# Bacteroides thetaiotaomicron BT_1219 Putative peroxidase family protein [Q8A8E8]

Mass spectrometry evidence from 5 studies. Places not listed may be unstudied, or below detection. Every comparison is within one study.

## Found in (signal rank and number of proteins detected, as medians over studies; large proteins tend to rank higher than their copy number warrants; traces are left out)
- cultured cells (Bacteroides thetaiotaomicron with Agathobacter rectalis): #200 of 2000 (1 study)
- cultured cells: #350 of 1900 (4 studies, 220 to 960)

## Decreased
- bamH deletion vs wild type [total membrane fraction of Bacteroides thetaiotaomicron VPI-5482 cultured anaerobically in rich medium]: 1.6x (n=3)
- BT1221 (G6PDH) deletion vs wild type [whole cells of Bacteroides thetaiotaomicron VPI-5482]: 5.4x (n=6)
- rokA (glucokinase) deletion vs wild type [whole cells of Bacteroides thetaiotaomicron VPI-5482]: 1.8x (n=5)
- rokA deletion in ppGpp0 background vs ppGpp0 alone [whole cells of Bacteroides thetaiotaomicron VPI-5482]: 1.9x (n=6)